# E3 ubiquitin-protein ligase Kcmf1 (Kcmf1), Drosophila melanogaster

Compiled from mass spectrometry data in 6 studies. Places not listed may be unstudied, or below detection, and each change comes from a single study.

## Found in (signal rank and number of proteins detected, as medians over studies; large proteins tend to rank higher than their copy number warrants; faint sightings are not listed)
* preblastoderm embryo extract	#1200 of 2500 (1 study)
* testis	#3000 of 5700 (1 study)
* head	#2800 of 4600 (2 studies, 2500 to 3200)
* S2R+ cells	#2900 of 4200 (1 study)
* larva	#3300 of 5000 (1 study)